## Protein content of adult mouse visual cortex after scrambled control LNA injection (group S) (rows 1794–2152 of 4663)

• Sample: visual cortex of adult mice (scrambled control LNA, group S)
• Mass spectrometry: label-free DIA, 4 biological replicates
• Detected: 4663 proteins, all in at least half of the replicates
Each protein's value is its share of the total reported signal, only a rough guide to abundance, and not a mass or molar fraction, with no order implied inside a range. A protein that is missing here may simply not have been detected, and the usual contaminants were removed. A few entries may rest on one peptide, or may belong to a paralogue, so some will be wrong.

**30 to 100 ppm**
{"gene": "Aacs", "description": "Acetoacetyl-CoA synthetase"}
{"gene": "Abcb8", "description": "Mitochondrial potassium channel ATP-binding subunit"}
{"gene": "Abcd3", "description": "ATP-binding cassette sub-family D member 3"}
{"gene": "Abce1", "description": "ATP-binding cassette sub-family E member 1"}
{"gene": "Ablim1", "description": "Actin-binding LIM protein 1"}
{"gene": "Abracl", "description": "Costars family protein ABRACL"}
{"gene": "Acadm", "description": "Medium-chain specific acyl-CoA dehydrogenase, mitochondrial"}
{"gene": "Acot11", "description": "Acyl-coenzyme A thioesterase 11"}
{"gene": "Actr10", "description": "Actin-related protein 10"}
{"gene": "Adgrb1", "description": "Adhesion G protein-coupled receptor B1"}
{"gene": "Ado", "description": "2-aminoethanethiol dioxygenase"}
{"gene": "Adsl", "description": "Adenylosuccinate lyase"}
{"gene": "Agfg1", "description": "Arf-GAP domain and FG repeat-containing protein 1"}
{"gene": "Agpat3", "description": "1-acyl-sn-glycerol-3-phosphate acyltransferase gamma"}
{"gene": "Agpat5", "description": "1-acyl-sn-glycerol-3-phosphate acyltransferase epsilon"}
{"gene": "Akap12", "description": "A-kinase anchor protein 12"}
{"gene": "Akr1b7", "description": "Aldo-keto reductase family 1 member B7"}
{"gene": "Akt2", "description": "RAC-beta serine/threonine-protein kinase"}
{"gene": "Aldh1b1", "description": "Aldehyde dehydrogenase X, mitochondrial"}
{"gene": "Aldh3a2", "description": "Aldehyde dehydrogenase family 3 member A2"}
{"gene": "Alg2", "description": "Alpha-1,3/1,6-mannosyltransferase ALG2"}
{"gene": "Ampd2", "description": "AMP deaminase 2"}
{"gene": "Ano1", "description": "Anoctamin-1"}
{"gene": "Anp32e", "description": "Acidic leucine-rich nuclear phosphoprotein 32 family member E"}
{"gene": "Anxa2", "description": "Annexin A2"}
{"gene": "Ap1s1", "description": "AP-1 complex subunit sigma-1A"}
{"gene": "Apex1", "description": "DNA repair nuclease/redox regulator APEX1"}
{"gene": "Aplp1", "description": "Amyloid beta precursor like protein 1"}
{"gene": "Apmap", "description": "Adipocyte plasma membrane-associated protein"}
{"gene": "Aqp4", "description": "Aquaporin-4"}
{"gene": "Arhgap10", "description": "Rho GTPase-activating protein 10"}
{"gene": "Arhgap39", "description": "Rho GTPase-activating protein 39"}
{"gene": "Arhgef7", "description": "Rho guanine nucleotide exchange factor 7"}
{"gene": "Arl1", "description": "ADP-ribosylation factor-like protein 1"}
{"gene": "Arl15", "description": "ADP-ribosylation factor-like protein 15"}
{"gene": "Arpin", "description": "Arpin"}
{"gene": "Arrb1", "description": "Beta-arrestin-1"}
{"gene": "Asah1", "description": "Acid ceramidase"}
{"gene": "Astn1", "description": "Astrotactin-1"}
{"gene": "Astn2", "description": "Astrotactin-2"}
{"gene": "Atg3", "description": "Ubiquitin-like-conjugating enzyme ATG3"}
{"gene": "Atg7", "description": "Ubiquitin-like modifier-activating enzyme ATG7"}
{"gene": "Atm", "description": "Serine-protein kinase ATM"}
{"gene": "B2m", "description": "Beta-2-microglobulin"}
{"gene": "Bcap31", "description": "B-cell receptor-associated protein 31"}
{"gene": "Bola2", "description": "BolA-like protein 2"}
{"gene": "Brcc3", "description": "Lys-63-specific deubiquitinase BRCC36"}
{"gene": "Bri3bp", "description": "BRI3-binding protein"}
{"gene": "Brsk2", "description": "Serine/threonine-protein kinase BRSK2"}
{"gene": "Bub3", "description": "Mitotic checkpoint protein BUB3"}
{"gene": "Bzw1", "description": "eIF5-mimic protein 2"}
{"gene": "C1qb", "description": "Complement C1q subcomponent subunit B"}
{"gene": "C2cd4c", "description": "C2 calcium-dependent domain-containing protein 4C"}
{"gene": "C2cd5", "description": "C2 domain-containing protein 5"}
{"gene": "C3", "description": "Complement C3"}
{"gene": "Ca4", "description": "Carbonic anhydrase 4"}
{"gene": "Cacna1e", "description": "Voltage-dependent R-type calcium channel subunit alpha-1E"}
{"gene": "Cacna2d3", "description": "Voltage-dependent calcium channel subunit alpha-2/delta-3"}
{"gene": "Cacng3", "description": "Voltage-dependent calcium channel gamma-3 subunit"}
{"gene": "Calu", "description": "Calumenin"}
{"gene": "Camk1d", "description": "Calcium/calmodulin-dependent protein kinase type 1D"}
{"gene": "Capza1", "description": "F-actin-capping protein subunit alpha-1"}
{"gene": "Ccar2", "description": "Cell cycle and apoptosis regulator protein 2"}
{"gene": "Ccdc88a", "description": "Girdin"}
{"gene": "Cd34", "description": "Hematopoietic progenitor cell antigen CD34"}
{"gene": "Cdh2", "description": "Cadherin-2"}
{"gene": "Cdkl5", "description": "Cyclin-dependent kinase-like 5"}
{"gene": "Ces1c", "description": "Carboxylesterase 1C"}
{"gene": "Chmp1a", "description": "Charged multivesicular body protein 1a"}
{"gene": "Chmp5", "description": "Charged multivesicular body protein 5"}
{"gene": "Chp1", "description": "Calcineurin B homologous protein 1"}
{"gene": "Cirbp", "description": "Cold-inducible RNA-binding protein"}
{"gene": "Cisd3", "description": "CDGSH iron-sulfur domain-containing protein 3, mitochondrial"}
{"gene": "Ckap5", "description": "Cytoskeleton-associated protein 5"}
{"gene": "Clasp1", "description": "CLIP-associating protein 1"}
{"gene": "Clpp", "description": "ATP-dependent Clp protease proteolytic subunit, mitochondrial"}
{"gene": "Clybl", "description": "Citramalyl-CoA lyase, mitochondrial"}
{"gene": "Cmtm4", "description": "CKLF-like MARVEL transmembrane domain-containing protein 4"}
{"gene": "Cntn2", "description": "Contactin-2"}
{"gene": "Cntnap2", "description": "Contactin-associated protein-like 2"}
{"gene": "Coasy", "description": "Bifunctional coenzyme A synthase"}
{"gene": "Col1a1", "description": "Collagen alpha-1(I) chain"}
{"gene": "Copa", "description": "Coatomer subunit alpha"}
{"gene": "Copg1", "description": "Coatomer subunit gamma-1"}
{"gene": "Cops5", "description": "COP9 signalosome complex subunit 5"}
{"gene": "Coq3", "description": "Ubiquinone biosynthesis O-methyltransferase, mitochondrial"}
{"gene": "Coq9", "description": "Ubiquinone biosynthesis protein COQ9, mitochondrial"}
{"gene": "Coro2a", "description": "Coronin-2A"}
{"gene": "Cpt1c", "description": "Palmitoyl thioesterase CPT1C"}
{"gene": "Crocc", "description": "Rootletin"}
{"gene": "Cryl1", "description": "Lambda-crystallin homolog"}
{"gene": "Cryz", "description": "Quinone oxidoreductase"}
{"gene": "Csnk1e", "description": "Casein kinase I isoform epsilon"}
{"gene": "Csnk2a2", "description": "Casein kinase II subunit alpha'"}
{"gene": "Cul1", "description": "Cullin-1"}
{"gene": "Dclk2", "description": "Serine/threonine-protein kinase DCLK2"}
{"gene": "Dctn4", "description": "Dynactin subunit 4"}
{"gene": "Dcx", "description": "Neuronal migration protein doublecortin"}
{"gene": "Denr", "description": "Density-regulated protein"}
{"gene": "Derl1", "description": "Derlin-1"}
{"gene": "Dgkz", "description": "Diacylglycerol kinase zeta"}
{"gene": "Diras1", "description": "GTP-binding protein Di-Ras1"}
{"gene": "Dnaja3", "description": "DnaJ homolog subfamily A member 3, mitochondrial"}
{"gene": "Dnajc11", "description": "DnaJ homolog subfamily C member 11"}
{"gene": "Dnttip2", "description": "Deoxynucleotidyltransferase terminal-interacting protein 2"}
{"gene": "Dock10", "description": "Dedicator of cytokinesis protein 10"}
{"gene": "Dpy30", "description": "Protein dpy-30 homolog"}
{"gene": "Drg2", "description": "Developmentally-regulated GTP-binding protein 2"}
{"gene": "Dtd1", "description": "D-aminoacyl-tRNA deacylase 1"}
{"gene": "Eef1e1", "description": "Eukaryotic translation elongation factor 1 epsilon-1"}
{"gene": "Eif1", "description": "Eukaryotic translation initiation factor 1"}
{"gene": "Eif1ax", "description": "Eukaryotic translation initiation factor 1A, X-chromosomal"}
{"gene": "Eif3b", "description": "Eukaryotic translation initiation factor 3 subunit B"}
{"gene": "Eif3f", "description": "Eukaryotic translation initiation factor 3 subunit F"}
{"gene": "Eif3l", "description": "Eukaryotic translation initiation factor 3 subunit L"}
{"gene": "Eif4e", "description": "Eukaryotic translation initiation factor 4E"}
{"gene": "Eif5", "description": "Eukaryotic translation initiation factor 5"}
{"gene": "Eipr1", "description": "EARP and GARP complex-interacting protein 1"}
{"gene": "Elavl4", "description": "ELAV-like protein 4"}
{"gene": "Eml2", "description": "Echinoderm microtubule-associated protein-like 2"}
{"gene": "Enpp6", "description": "Glycerophosphocholine cholinephosphodiesterase ENPP6"}
{"gene": "Ephb3", "description": "Ephrin type-B receptor 3"}
{"gene": "Epn2", "description": "Epsin-2"}
{"gene": "Erh", "description": "Enhancer of rudimentary homolog"}
{"gene": "F8a1", "description": "40-kDa huntingtin-associated protein"}
{"gene": "Faah", "description": "Fatty-acid amide hydrolase 1"}
{"gene": "Fam131b", "description": "Protein FAM131B"}
{"gene": "Fam136a", "description": "Protein FAM136A"}
{"gene": "Fam169a", "description": "Soluble lamin-associated protein of 75 kDa"}
{"gene": "Fam171a2", "description": "Protein FAM171A2"}
{"gene": "Fam98b", "description": "Protein FAM98B"}
{"gene": "Farsb", "description": "Phenylalanine--tRNA ligase beta subunit"}
{"gene": "Fgb", "description": "Fibrinogen beta chain"}
{"gene": "Flnb", "description": "Filamin-B"}
{"gene": "Gabbr1", "description": "Gamma-aminobutyric acid type B receptor subunit 1"}
{"gene": "Gabbr2", "description": "Gamma-aminobutyric acid type B receptor subunit 2"}
{"gene": "Gad1", "description": "Glutamate decarboxylase 1"}
{"gene": "Gatd1", "description": "Glutamine amidotransferase-like class 1 domain-containing protein 1"}
{"gene": "Gcsh", "description": "Glycine cleavage system H protein, mitochondrial"}
{"gene": "Gdpd1", "description": "Lysophospholipase D GDPD1"}
{"gene": "Ghitm", "description": "Growth hormone-inducible transmembrane protein"}
{"gene": "Gmpr", "description": "GMP reductase 1"}
{"gene": "Gpx4", "description": "Phospholipid hydroperoxide glutathione peroxidase GPX4"}
{"gene": "Grcc10", "description": "Protein C10"}
{"gene": "Gripap1", "description": "GRIP1-associated protein 1"}
{"gene": "Grm5", "description": "Metabotropic glutamate receptor 5"}
{"gene": "Gsk3a", "description": "Glycogen synthase kinase-3 alpha"}
{"gene": "Gspt1", "description": "Eukaryotic peptide chain release factor GTP-binding subunit ERF3A"}
{"gene": "Gtf2i", "description": "General transcription factor II-I"}
{"gene": "Hmgb3", "description": "High mobility group protein B3"}
{"gene": "Huwe1", "description": "E3 ubiquitin-protein ligase HUWE1"}
{"gene": "Hycc2", "description": "Hyccin 2"}
{"gene": "Hyou1", "description": "Hypoxia up-regulated protein 1"}
{"gene": "Iah1", "description": "Isoamyl acetate-hydrolyzing esterase 1 homolog"}
{"gene": "Iars1", "description": "Isoleucine--tRNA ligase, cytoplasmic"}
{"gene": "Idi1", "description": "Isopentenyl-diphosphate Delta-isomerase 1"}
{"gene": "Ilf3", "description": "Interleukin enhancer-binding factor 3"}
{"gene": "Impact", "description": "Protein IMPACT"}
{"gene": "Irgq", "description": "Immunity-related GTPase family Q protein"}
{"gene": "Isca2", "description": "Iron-sulfur cluster assembly 2 homolog, mitochondrial"}
{"gene": "Ist1", "description": "IST1 homolog"}
{"gene": "Itm2b", "description": "Integral membrane protein 2B"}
{"gene": "Kars1", "description": "Lysine--tRNA ligase"}
{"gene": "Kcna2", "description": "Potassium voltage-gated channel subfamily A member 2"}
{"gene": "Kgd4", "description": "Alpha-ketoglutarate dehydrogenase component 4"}
{"gene": "Klc1", "description": "Kinesin light chain 1"}
{"gene": "L2hgdh", "description": "L-2-hydroxyglutarate dehydrogenase, mitochondrial"}
{"gene": "Lamb2", "description": "Laminin subunit beta-2"}
{"gene": "Lamp1", "description": "Lysosome-associated membrane glycoprotein 1"}
{"gene": "Lamp2", "description": "Lysosome-associated membrane glycoprotein 2"}
{"gene": "Lars1", "description": "Leucine--tRNA ligase, cytoplasmic"}
{"gene": "Lbp", "description": "Lipopolysaccharide-binding protein"}
{"gene": "Lin7c", "description": "Protein lin-7 homolog C"}
{"gene": "Lnpk", "description": "Endoplasmic reticulum junction formation protein lunapark"}
{"gene": "Lrpap1", "description": "Alpha-2-macroglobulin receptor-associated protein"}
{"gene": "Lrrc7", "description": "Leucine-rich repeat-containing protein 7"}
{"gene": "Macf1", "description": "Microtubule-actin cross-linking factor 1, isoforms 1/2/3/4"}
{"gene": "Map2k6", "description": "Dual specificity mitogen-activated protein kinase kinase 6"}
{"gene": "Map6d1", "description": "MAP6 domain-containing protein 1"}
{"gene": "Mark2", "description": "Serine/threonine-protein kinase MARK2"}
{"gene": "Mccc1", "description": "Methylcrotonoyl-CoA carboxylase subunit alpha, mitochondrial"}
{"gene": "Me2", "description": "NAD-dependent malic enzyme, mitochondrial"}
{"gene": "Mlec", "description": "Malectin"}
{"gene": "Mmut", "description": "Methylmalonyl-CoA mutase, mitochondrial"}
{"gene": "Mocs3", "description": "Adenylyltransferase and sulfurtransferase MOCS3"}
{"gene": "Mpp1", "description": "55 kDa erythrocyte membrane protein"}
{"gene": "Mpp3", "description": "MAGUK p55 subfamily member 3"}
{"gene": "Mras", "description": "Ras-related protein M-Ras"}
{"gene": "Mt-Cyb", "description": "Cytochrome b"}
{"gene": "Mtco1", "description": "Cytochrome c oxidase subunit 1"}
{"gene": "Mtfr1l", "description": "Mitochondrial fission regulator 1-like"}
{"gene": "Mthfd1l", "description": "Monofunctional C1-tetrahydrofolate synthase, mitochondrial"}
{"gene": "Mtor", "description": "Serine/threonine-protein kinase mTOR"}
{"gene": "Mug1", "description": "Murinoglobulin-1"}
{"gene": "Myo1d", "description": "Unconventional myosin-Id"}
{"gene": "Nampt", "description": "Nicotinamide phosphoribosyltransferase"}
{"gene": "Nck2", "description": "Cytoplasmic protein NCK2"}
{"gene": "Ndrg1", "description": "Protein NDRG1"}
{"gene": "Ndufaf2", "description": "NADH dehydrogenase [ubiquinone] 1 alpha subcomplex assembly factor 2"}
{"gene": "Nectin1", "description": "Nectin-1"}
{"gene": "Nedd4l", "description": "E3 ubiquitin-protein ligase NEDD4-like"}
{"gene": "Nfs1", "description": "Cysteine desulfurase"}
{"gene": "Nit1", "description": "Deaminated glutathione amidase"}
{"gene": "Nmt1", "description": "Glycylpeptide N-tetradecanoyltransferase 1"}
{"gene": "Nomo1", "description": "BOS complex subunit NOMO1"}
{"gene": "Nop56", "description": "Nucleolar protein 56"}
{"gene": "Nova1", "description": "RNA-binding protein Nova-1"}
{"gene": "Nrdc", "description": "Nardilysin"}
{"gene": "Ntrk3", "description": "NT-3 growth factor receptor"}
{"gene": "Nucb1", "description": "Nucleobindin-1"}
{"gene": "Numb", "description": "Protein numb homolog"}
{"gene": "Nup58", "description": "Nucleoporin p58/p45"}
{"gene": "Nwd2", "description": "NACHT and WD repeat domain-containing protein 2"}
{"gene": "Olfm2", "description": "Noelin-2"}
{"gene": "Oplah", "description": "5-oxoprolinase"}
{"gene": "P01864", "description": "Ig gamma-2A chain C region secreted form"}
{"gene": "P3h2", "description": "Prolyl 3-hydroxylase 2"}
{"gene": "Padi2", "description": "Protein-arginine deiminase type-2"}
{"gene": "Paip1", "description": "Polyadenylate-binding protein-interacting protein 1"}
{"gene": "Pck2", "description": "Phosphoenolpyruvate carboxykinase [GTP], mitochondrial"}
{"gene": "Pcyt2", "description": "Ethanolamine-phosphate cytidylyltransferase"}
{"gene": "Pdk3", "description": "[Pyruvate dehydrogenase (acetyl-transferring)] kinase isozyme 3, mitochondrial"}
{"gene": "Pdpk1", "description": "3-phosphoinositide-dependent protein kinase 1"}
{"gene": "Pfdn1", "description": "Prefoldin subunit 1"}
{"gene": "Pfdn6", "description": "Prefoldin subunit 6"}
{"gene": "Pgam5", "description": "Serine/threonine-protein phosphatase PGAM5, mitochondrial"}
{"gene": "Phpt1", "description": "14 kDa phosphohistidine phosphatase"}
{"gene": "Pik3r2", "description": "Phosphatidylinositol 3-kinase regulatory subunit beta"}
{"gene": "Pitpnm1", "description": "Membrane-associated phosphatidylinositol transfer protein 1"}
{"gene": "Poglut1", "description": "Protein O-glucosyltransferase 1"}
{"gene": "Ppfia2", "description": "Liprin-alpha-2"}
{"gene": "Ppm1a", "description": "Protein phosphatase 1A"}
{"gene": "Ppp1r12a", "description": "Protein phosphatase 1 regulatory subunit 12A"}
{"gene": "Ppp6c", "description": "Serine/threonine-protein phosphatase 6 catalytic subunit"}
{"gene": "Prkab2", "description": "5'-AMP-activated protein kinase subunit beta-2"}
{"gene": "Prpf19", "description": "Pre-mRNA-processing factor 19"}
{"gene": "Prpf8", "description": "Pre-mRNA-processing-splicing factor 8"}
{"gene": "Prpsap1", "description": "Phosphoribosyl pyrophosphate synthase-associated protein 1"}
{"gene": "Prune1", "description": "Exopolyphosphatase PRUNE1"}
{"gene": "Psmd13", "description": "26S proteasome non-ATPase regulatory subunit 13"}
{"gene": "Psph", "description": "Phosphoserine phosphatase"}
{"gene": "Ptges2", "description": "Prostaglandin E synthase 2"}
{"gene": "Ptgr2", "description": "Prostaglandin reductase 2"}
{"gene": "Ptk2", "description": "Focal adhesion kinase 1"}
{"gene": "Ptpra", "description": "Receptor-type tyrosine-protein phosphatase alpha"}
{"gene": "Puf60", "description": "Poly(U)-binding-splicing factor PUF60"}
{"gene": "Pycr2", "description": "Pyrroline-5-carboxylate reductase 2"}
{"gene": "Q8C3W1", "description": "Uncharacterized protein C1orf198 homolog"}
{"gene": "Qki", "description": "KH domain-containing RNA-binding protein QKI"}
{"gene": "Rab3b", "description": "Ras-related protein Rab-3B"}
{"gene": "Rabif", "description": "Guanine nucleotide exchange factor MSS4"}
{"gene": "Ralb", "description": "Ras-related protein Ral-B"}
{"gene": "Rangap1", "description": "Ran GTPase-activating protein 1"}
{"gene": "Rap1gap", "description": "Rap1 GTPase-activating protein 1"}
{"gene": "Rars1", "description": "Arginine--tRNA ligase, cytoplasmic"}
{"gene": "Rbfox1", "description": "RNA binding protein fox-1 homolog 1"}
{"gene": "Rbmxl1", "description": "RNA binding motif protein, X-linked-like-1"}
{"gene": "Rbp1", "description": "Retinol-binding protein 1"}
{"gene": "Rcan1", "description": "Calcipressin-1"}
{"gene": "Rcn2", "description": "Reticulocalbin-2"}
{"gene": "Reep2", "description": "Receptor expression-enhancing protein 2"}
{"gene": "Reep5", "description": "Receptor expression-enhancing protein 5"}
{"gene": "Reps2", "description": "RalBP1-associated Eps domain-containing protein 2"}
{"gene": "Rimbp2", "description": "RIMS-binding protein 2"}
{"gene": "Rims3", "description": "Regulating synaptic membrane exocytosis protein 3"}
{"gene": "Rnf14", "description": "E3 ubiquitin-protein ligase RNF14"}
{"gene": "Rnf17", "description": "RING finger protein 17"}
{"gene": "Rnf214", "description": "RING finger protein 214"}
{"gene": "Rpl30", "description": "Large ribosomal subunit protein eL30"}
{"gene": "Rpl36a", "description": "Large ribosomal subunit protein eL42"}
{"gene": "Rpn2", "description": "Dolichyl-diphosphooligosaccharide--protein glycosyltransferase subunit 2"}
{"gene": "Rps29", "description": "Small ribosomal subunit protein uS14"}
{"gene": "Rras", "description": "Ras-related protein R-Ras"}
{"gene": "Ruvbl1", "description": "RuvB-like 1"}
{"gene": "Ruvbl2", "description": "RuvB-like 2"}
{"gene": "S1pr1", "description": "Sphingosine 1-phosphate receptor 1"}
{"gene": "Sarnp", "description": "SAP domain-containing ribonucleoprotein"}
{"gene": "Sbf1", "description": "Myotubularin-related protein 5"}
{"gene": "Scn1b", "description": "Sodium channel regulatory subunit beta-1"}
{"gene": "Sdhd", "description": "Succinate dehydrogenase [ubiquinone] cytochrome b small subunit, mitochondrial"}
{"gene": "Sec14l2", "description": "SEC14-like protein 2"}
{"gene": "Sec31a", "description": "Protein transport protein Sec31A"}
{"gene": "Sec61b", "description": "Protein transport protein Sec61 subunit beta"}
{"gene": "Serpina3k", "description": "Serine protease inhibitor A3K"}
{"gene": "Sf3b3", "description": "Splicing factor 3B subunit 3"}
{"gene": "Sik3", "description": "Serine/threonine-protein kinase SIK3"}
{"gene": "Sipa1l1", "description": "Signal-induced proliferation-associated 1-like protein 1"}
{"gene": "Slc25a1", "description": "Tricarboxylate transport protein, mitochondrial"}
{"gene": "Slc25a25", "description": "Mitochondrial adenyl nucleotide antiporter SLC25A25"}
{"gene": "Slc27a4", "description": "Long-chain fatty acid transport protein 4"}
{"gene": "Slc7a14", "description": "Solute carrier family 7 member 14"}
{"gene": "Slc7a5", "description": "Large neutral amino acids transporter small subunit 1"}
{"gene": "Smarcad1", "description": "SWI/SNF-related matrix-associated actin-dependent regulator of chromatin subfamily A containing DEAD/H box 1"}
{"gene": "Snta1", "description": "Alpha-1-syntrophin"}
{"gene": "Snx4", "description": "Sorting nexin-4"}
{"gene": "Snx5", "description": "Sorting nexin-5"}
{"gene": "Snx6", "description": "Sorting nexin-6"}
{"gene": "Sord", "description": "Sorbitol dehydrogenase"}
{"gene": "Sort1", "description": "Sortilin"}
{"gene": "Spag9", "description": "C-Jun-amino-terminal kinase-interacting protein 4"}
{"gene": "Srgap3", "description": "SLIT-ROBO Rho GTPase-activating protein 3"}
{"gene": "Srsf10", "description": "Serine/arginine-rich splicing factor 10"}
{"gene": "Ssr1", "description": "Translocon-associated protein subunit alpha"}
{"gene": "Stam", "description": "Signal transducing adapter molecule 1"}
{"gene": "Stk39", "description": "STE20/SPS1-related proline-alanine-rich protein kinase"}
{"gene": "Strbp", "description": "Spermatid perinuclear RNA-binding protein"}
{"gene": "Strn", "description": "Striatin"}
{"gene": "Strn4", "description": "Striatin-4"}
{"gene": "Stxbp5", "description": "Syntaxin-binding protein 5"}
{"gene": "Stxbp5l", "description": "Syntaxin-binding protein 5-like"}
{"gene": "Stxbp6", "description": "Syntaxin-binding protein 6"}
{"gene": "Syn3", "description": "Synapsin-3"}
{"gene": "Synpr", "description": "Synaptoporin"}
{"gene": "Syt2", "description": "Synaptotagmin-2"}
{"gene": "Tagln", "description": "Transgelin"}
{"gene": "Tars3", "description": "Threonine--tRNA ligase 2, cytoplasmic"}
{"gene": "Tbca", "description": "Tubulin-specific chaperone A"}
{"gene": "Thrap3", "description": "Thyroid hormone receptor-associated protein 3"}
{"gene": "Timm44", "description": "Mitochondrial import inner membrane translocase subunit TIM44"}
{"gene": "Timm8a1", "description": "Mitochondrial import inner membrane translocase subunit Tim8 A"}
{"gene": "Tln1", "description": "Talin-1"}
{"gene": "Tmed10", "description": "Transmembrane emp24 domain-containing protein 10"}
{"gene": "Tmed9", "description": "Transmembrane emp24 domain-containing protein 9"}
{"gene": "Tmem14c", "description": "Transmembrane protein 14C"}
{"gene": "Tmem33", "description": "Transmembrane protein 33"}
{"gene": "Tmem35a", "description": "Novel acetylcholine receptor chaperone"}
{"gene": "Tmx3", "description": "Protein disulfide-isomerase TMX3"}
{"gene": "Tnks1bp1", "description": "182 kDa tankyrase-1-binding protein"}
{"gene": "Tomm34", "description": "Mitochondrial import receptor subunit TOM34"}
{"gene": "Trap1", "description": "Heat shock protein 75 kDa, mitochondrial"}
{"gene": "Trappc4", "description": "Trafficking protein particle complex subunit 4"}
{"gene": "Trappc5", "description": "Trafficking protein particle complex subunit 5"}
{"gene": "Trim3", "description": "Tripartite motif-containing protein 3"}
{"gene": "Trnt1", "description": "CCA tRNA nucleotidyltransferase 1, mitochondrial"}
{"gene": "Tsfm", "description": "Elongation factor Ts, mitochondrial"}
{"gene": "Tsg101", "description": "Tumor susceptibility gene 101 protein"}
{"gene": "Txndc12", "description": "Thioredoxin domain-containing protein 12"}
{"gene": "Txndc5", "description": "Thioredoxin domain-containing protein 5"}
{"gene": "Txndc9", "description": "Thioredoxin domain-containing protein 9"}
{"gene": "Uba3", "description": "NEDD8-activating enzyme E1 catalytic subunit"}
{"gene": "Uba5", "description": "Ubiquitin-like modifier-activating enzyme 5"}
{"gene": "Ubap2l", "description": "Ubiquitin-associated protein 2-like"}
{"gene": "Ubfd1", "description": "Ubiquitin domain-containing protein UBFD1"}
{"gene": "Ubl4a", "description": "Ubiquitin-like protein 4A"}
{"gene": "Ubqln1", "description": "Ubiquilin-1"}
{"gene": "Ubxn6", "description": "UBX domain-containing protein 6"}
{"gene": "Ufc1", "description": "Ubiquitin-fold modifier-conjugating enzyme 1"}
{"gene": "Ufd1", "description": "Ubiquitin recognition factor in ER-associated degradation protein 1"}
{"gene": "Ufm1", "description": "Ubiquitin-fold modifier 1"}
{"gene": "Upf1", "description": "Regulator of nonsense transcripts 1"}
{"gene": "Vat1l", "description": "Synaptic vesicle membrane protein VAT-1 homolog-like"}
{"gene": "Vps13c", "description": "Intermembrane lipid transfer protein VPS13C"}
{"gene": "Vps51", "description": "Vacuolar protein sorting-associated protein 51 homolog"}
{"gene": "Vps52", "description": "Vacuolar protein sorting-associated protein 52 homolog"}
{"gene": "Vti1b", "description": "Vesicle transport through interaction with t-SNAREs homolog 1B"}
{"gene": "Wasf3", "description": "Actin-binding protein WASF3"}
{"gene": "Wdr77", "description": "Methylosome protein WDR77"}
{"gene": "Xpo1", "description": "Exportin-1"}
{"gene": "Ykt6", "description": "Synaptobrevin homolog YKT6"}